## Homoserine

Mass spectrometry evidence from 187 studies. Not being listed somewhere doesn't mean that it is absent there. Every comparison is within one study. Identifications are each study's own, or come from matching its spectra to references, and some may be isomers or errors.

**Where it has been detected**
* liver (Mus musculus)	12 studies
* heart (Mus musculus)	7 studies
* blood serum (Homo sapiens)	6 studies
* blood plasma (Mus musculus)	6 studies
* blood serum (Mus musculus)	6 studies
* blood plasma (Homo sapiens)	5 studies
* feces (Homo sapiens)	5 studies
* feces (Mus musculus)	4 studies
* cultured cells (Saccharomyces cerevisiae)	4 studies
* cultured cells (Escherichia coli)	3 studies
* left ventricle (Homo sapiens)	3 studies
* urine (Homo sapiens)	3 studies
* leaf (Lactuca sativa)	3 studies
* skeletal muscle (Mus musculus)	3 studies
* gastrocnemius muscle (Mus musculus)	3 studies
* cecal contents (Mus musculus)	3 studies
* shoot (Arabidopsis thaliana)	2 studies
* duodenum (Canis lupus familiaris)	2 studies
* ileum (Canis lupus familiaris)	2 studies
* colon (Canis lupus familiaris)	2 studies
* liver (Homo sapiens)	2 studies
* saliva (Homo sapiens)	2 studies
* right ventricle (Homo sapiens)	2 studies
* MDA-MB-231 cells (Homo sapiens)	2 studies
* embryo (Hordeum vulgare)	2 studies
* brain (Mus musculus)	2 studies
* kidney (Mus musculus)	2 studies
* heart ventricle (Mus musculus)	2 studies
* cecum (Mus musculus)	2 studies
* frontal cortex (Mus musculus)	2 studies
* feces (microbial community with Homo sapiens)	2 studies
* cultured cells (Acinetobacter johnsonii)	1 study
* cultured cells (Acinetobacter radioresistens)	1 study
* eggs (Aedes albopictus)	1 study
* seedling (Arabidopsis thaliana)	1 study
* seedling shoots (Arabidopsis thaliana)	1 study
* inflorescence (Arabidopsis thaliana)	1 study
* leaf (Arabidopsis thaliana)	1 study
* root (Arabidopsis thaliana)	1 study
* cultured cells (Auxenochlorella protothecoides)	1 study
* cultured cells (Bacillus subtilis)	1 study
* cultured cells (Beauveria bassiana)	1 study
* skeletal muscle (Bos taurus)	1 study
* blood plasma (Bos taurus)	1 study
* uterine fluid (Bos taurus)	1 study
* hypocotyl explant (Brassica napus)	1 study
* root (Brassica napus with Plasmodiophora brassicae)	1 study
* whole animal (Caenorhabditis elegans)	1 study
* L1 larva (Caenorhabditis elegans)	1 study
* rectum (Canis lupus familiaris)	1 study
* blood plasma (Capra hircus)	1 study
* milk (Capra hircus)	1 study
* mother bulb (Corydalis yanhusuo)	1 study
* son bulb (Corydalis yanhusuo)	1 study
* blood serum (Danio rerio)	1 study
* whole body (Drosophila melanogaster)	1 study
* head (Drosophila melanogaster)	1 study
* larva (Duponchelia fovealis)	1 study
* feces (Felis catus)	1 study
* fruit (Fragaria x ananassa)	1 study
* cultured cells (Fragilariopsis cylindrus)	1 study
* cultured cells (Haemophilus influenzae)	1 study
* latex (Hevea brasiliensis)	1 study
* MDA-MB-468 cells (Homo sapiens)	1 study
* sputum (Homo sapiens)	1 study
* fibroblasts (Homo sapiens)	1 study
* BeWo cells (Homo sapiens)	1 study
* HepG2 cells (Homo sapiens)	1 study
* MCF-7 cells (Homo sapiens)	1 study
* K562 cells (Homo sapiens)	1 study
* feces (Homo sapiens with microbial community)	1 study
* jejunum lumen (Homo sapiens)	1 study
* U2OS cells (Homo sapiens)	1 study
* intestinal lumen (Homo sapiens)	1 study
* stool (Homo sapiens)	1 study
* BIN-67 cells (Homo sapiens)	1 study
* MIA PaCa-2 cells (Homo sapiens)	1 study
* HEK293 cells (Homo sapiens)	1 study
* blood (Homo sapiens)	1 study
* iPSC-derived microglia (Homo sapiens)	1 study
* HEK293T cells (Homo sapiens)	1 study
* A-498 cells (Homo sapiens)	1 study
* UMRC-2 cells (Homo sapiens)	1 study
* UMRC-6 cells (Homo sapiens)	1 study
* right atrium (Homo sapiens)	1 study
* cerebral cortex (Homo sapiens)	1 study
* lymphoblastoid cell lines (Homo sapiens)	1 study
* iPSC-derived neural progenitor cells (Homo sapiens)	1 study
* shoot (Hordeum vulgare)	1 study
* seed (Lens culinaris)	1 study
* liver (Macaca fascicularis)	1 study
* hepatic portal vein serum (Macaca fascicularis)	1 study
* cecal contents (Mesocricetus auratus)	1 study
* juvenile (Metacarcinus magister)	1 study
* bone marrow (Mus musculus)	1 study
* hindbrain (Mus musculus)	1 study
* feces (Mus musculus with Bacteroides acidifaciens)	1 study
* feces (Mus musculus with Clostridia)	1 study
* feces (Mus musculus with Escherichia coli)	1 study
* glioblastoma neurospheres (Mus musculus)	1 study
* placenta (Mus musculus)	1 study
* lung (Mus musculus)	1 study
* heart left ventricle (Mus musculus)	1 study
* blood serum (Mus musculus with Pseudomonas aeruginosa)	1 study
* quadriceps muscle (Mus musculus)	1 study
* bone marrow-derived macrophages (Mus musculus)	1 study
* cecum (Mus musculus with Escherichia coli)	1 study
* hematopoietic stem and progenitor cells (Mus musculus)	1 study
* cecum (Mus musculus with microbial community)	1 study
* subcutaneous adipose tissue (Mus musculus)	1 study
* dorsal root ganglion (Mus musculus)	1 study
* colon contents (Mus musculus)	1 study
* colon mucosa (Mus musculus)	1 study
* extensor digitorum longus muscle (Mus musculus)	1 study
* soleus muscle (Mus musculus)	1 study
* 3T3-L1 cells (Mus musculus)	1 study
* astrocytes (Mus musculus)	1 study
* CD8+ T cells (Mus musculus)	1 study
* cortex (Mus musculus)	1 study
* hippocampus (Mus musculus)	1 study
* cultured cells (Mycobacterium tuberculosis)	1 study
* cultured cells (Navicula perminuta)	1 study
* cultured cells (Nitzschia lecointei)	1 study
* skeletal muscle (Oryctolagus cuniculus)	1 study
* leaf (Oryza sativa)	1 study
* caryopsis (Oryza sativa)	1 study
* grain (Oryza sativa)	1 study
* fruit (Phoenix dactylifera)	1 study
* leaf (Populus tremula x Populus tremuloides)	1 study
* cultured cells (Porphyromonas gingivalis)	1 study
* cultured cells (Prochlorococcus marinus)	1 study
* cultured cells (Prochlorococcus marinus with Prochlorococcus phage P-SSP7)	1 study
* amniotic fluid (Rattus norvegicus)	1 study
* cerebrospinal fluid (Rattus norvegicus)	1 study
* cultured cells (Salmonella enterica)	1 study
* cultured cells (Salmonella enterica subsp. enterica serovar Typhimurium)	1 study
* ovary (Solanum lycopersicum)	1 study
* fruit (Solanum lycopersicum)	1 study
* cultured cells (Staphylococcus aureus)	1 study
* cultured cells (Streptococcus gordonii)	1 study
* cultured cells (Streptococcus mutans)	1 study
* cultured cells (Streptococcus oralis)	1 study
* feces (Sus scrofa)	1 study
* feces (Sus scrofa with Escherichia coli)	1 study
* seed (Vigna unguiculata)	1 study
* wine (Vitis vinifera)	1 study
* shoot (Zea mays)	1 study
* leaf (Zea mays)	1 study
* gut (microbial community with Mus musculus)	1 study
* cecal contents (microbial community with Mus musculus)	1 study
* feces (microbial community with Mus musculus)	1 study
* sea ice (microbial community)	1 study
* feces (microbial community with Canis lupus familiaris)	1 study
* coastal seawater (microbial community)	1 study
* seawater (microbial community)	1 study
* cultured cells (microbial community)	1 study

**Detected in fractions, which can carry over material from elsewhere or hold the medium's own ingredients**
* cultured cells, culture medium (Acinetobacter johnsonii)	1 study
* cultured cells, culture medium (Acinetobacter radioresistens)	1 study
* cultured cells, culture medium (Escherichia coli)	1 study
* cardiac fibroblasts, culture medium (Homo sapiens)	1 study
* lymphoblastoid cell lines, culture medium (Homo sapiens)	1 study
* neural progenitor cells, culture medium (Homo sapiens)	1 study
* culture medium (Mus musculus)	1 study

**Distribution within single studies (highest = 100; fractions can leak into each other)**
* Canis lupus familiaris: duodenum 100, ileum 40, colon 4, rectum 3
* Canis lupus familiaris: rectum 100, colon 97, ileum 47, duodenum 18

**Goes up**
* glutamine deprivation (24 h) vs untreated — human BIN-67 ovarian cancer cells — 4.3x (n=4)
* LPS (24 h) vs untreated, in Nos2 knockout — mouse bone marrow-derived macrophages — 1.5x (n=5)
* Nos2 knockout vs wild type, both with LPS for 24 h — mouse bone marrow-derived macrophages — 1.6x (n=5)
* 4 °C vs 22 °C ambient temperature for 7 days — cecal contents of mice — 1.6x (n=10)
* 14SM colonization vs germ-free, both on fiber-free diet — cecal contents of BALB/c mice colonized with a 14-member synthetic human gut microbiota vs cecal contents of germ-free BALB/c mice — 2.2x (n=4)
* 14SM colonization vs germ-free, both on fiber-rich diet — cecal contents of BALB/c mice colonized with a 14-member synthetic human gut microbiota vs cecal contents of germ-free BALB/c mice — 8x (n=4)
* Bacteroides acidifaciens colonization vs germ-free — feces of germ-free C57BL/6 mice — 2.7x (n=4)
* Clostridia consortium colonization vs germ-free — feces of germ-free C57BL/6 mice — 7.8x (n=4)
* day 6 vs day -1 in sham-dosed controls — feces of weaned piglets — 6.6x (n=4)
* Crohn's disease vs healthy controls — human feces — 1.8x (n=27)
* CHCHD10 S59L/+ knock-in vs wild type — heart of symptomatic mice — 2.5x (n=12)
* chronic 5% CCl4 vs olive oil control — liver of mice — 1.9x (n=6)
* chronic 10% CCl4 vs olive oil control — liver of mice — 2.4x (n=6)
* acute 5% CCl4 vs olive oil control — liver of mice — 2.1x (n=6)
* daytime feeding vs night feeding — liver of adult male C57BL/6 mice — 1.5x (n=18)
* maturity period vs expansion period — mother bulbs of field-grown Corydalis yanhusuo — 1.7x (n=3)
* pollination vs no pollination at 2 days after anthesis, wild type — ovaries of Micro-Tom tomato plants — 6.6x (n=6)
* procera mutant vs wild type, 2 days after anthesis, no pollination — ovaries of Micro-Tom tomato plants — 6.2x (n=6)
* germinated 24 h (30 °C, 6 h light, 110% water) vs soaked 5 h — seeds of cowpea (Vigna unguiculata) — 1.6x (n=3)
* early imbibition at 30°C (8 h) vs dry seeds — seeds of Lens culinaris cv. Anicia — 3.8x (n=3)
* maturity period vs expansion period — son bulbs of field-grown Corydalis yanhusuo — 2x (n=3)

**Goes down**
* 24 h fasted vs fed, both saline-treated — serum of adult male mice — 1.8x (n=4)
* streptomycin treatment vs untreated — cecal contents of adult C57BL/6 mice — 2.1x (n=4)
* 36 °C vs 22 °C ambient temperature for 7 days — cecal contents of mice — 1.6x (n=10)
* fiber-rich vs fiber-free diet, both germ-free — cecal contents of germ-free BALB/c mice — 2x (n=4)
* Fragile X syndrome vs typically developing — postmortem cortex of adult human males — 2x (n=6)
* 4 °C vs -1 °C, both at salinity 32 — axenic cultures of the sea-ice diatom Nitzschia lecointei — 2.8x (n=3)
* 4 °C vs -1 °C, both at salinity 41 — axenic cultures of the sea-ice diatom Nitzschia lecointei — 3.5x (n=3)
* 2 h after SAM withdrawal vs 0 h — SAM1 SAM2 double-knockout Saccharomyces cerevisiae cells (CEN.PK) — 2x (n=3)
* 4 h after SAM withdrawal vs 0 h — SAM1 SAM2 double-knockout Saccharomyces cerevisiae cells (CEN.PK) — 2.6x (n=3)
* 6 h after SAM withdrawal vs 0 h — SAM1 SAM2 double-knockout Saccharomyces cerevisiae cells (CEN.PK) — 2.7x (n=3)
* 15 h after SAM withdrawal vs 0 h — SAM1 SAM2 double-knockout Saccharomyces cerevisiae cells (CEN.PK) — 3.6x (n=3)
* 37 °C vs 30 °C growth temperature — co-culture of Lentilactobacillus kefiri and Lactobacillus kefiranofaciens cells grown in MRS medium — 4.3x (n=10)
* high-dose P-SSP7 infection vs no virus, 48 h — non-axenic Prochlorococcus MED4 cultures with associated heterotrophic bacteria — 4.5x (n=3)
* clindamycin with synbiotic (end of 21-day treatment) vs baseline — feces of healthy adult domestic shorthair research cats — 3x (n=7)
* 48 h fasting vs control — gastrocnemius muscle of 4-month-old male C57BL/6J mice — 2.1x (n=4)
* 1000 nM methotrexate (24 h) vs vehicle — human K562 cells — 1.7x (n=10)
* fluid shear stress (10 pulses) vs unsheared suspension control — human MDA-MB-231 breast cancer cells — 1.9x (n=4)
* homocysteine medium (2 h) vs methionine medium — human MDA-MB-468 breast cancer cells — 3x (n=4)
* homocysteine medium (4 h) vs methionine medium — human MDA-MB-468 breast cancer cells — 3.5x (n=4)
* homocysteine medium (8 h) vs methionine medium — human MDA-MB-468 breast cancer cells — 2.7x (n=4)
* homocysteine medium (12 h) vs methionine medium — human MDA-MB-468 breast cancer cells — 2.6x (n=4)
* homocysteine medium (24 h) vs methionine medium — human MDA-MB-468 breast cancer cells — 1.6x (n=4)
* 3 °C and salinity 21 vs 0 °C and salinity 35 — particulate matter from incubated surface seawater microbial community, western Antarctic Peninsula — 3.3x (n=3)
* 24 h vs 2 min after shift from high CO2 to ambient air — shoots of 2-week-old Arabidopsis thaliana Col plants grown under high CO2 — 3.3x (n=3)
* nitrogen deficiency vs nitrogen sufficient, both well watered — shoots of Arabidopsis thaliana accession Col-0 — 4.4x (n=6)
* combined drought and nitrogen deficiency vs well watered nitrogen sufficient — shoots of Arabidopsis thaliana accession Col-0 — 1.6x (n=8)
* nitrogen deficiency vs nitrogen sufficient, both well watered — shoots of Arabidopsis thaliana accession Bur-0 — 6.6x (n=7)
* combined drought and nitrogen deficiency vs well watered nitrogen sufficient — shoots of Arabidopsis thaliana accession Bur-0 — 3.7x (n=7); this study has 2 more such comparisons

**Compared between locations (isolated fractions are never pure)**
* colon vs ileum — gastrointestinal tract samples of dogs — 9.8x lower (n=6)
* colon vs ileum — intestinal contents of healthy adult dogs — 4.7x higher (n=6)
* sea-ice meltwater vs seawater — particulate matter from sea-ice meltwater near Palmer Station, western Antarctic Peninsula vs particulate matter from surface seawater near Palmer Station, western Antarctic Peninsula — 7.6x lower (n=3)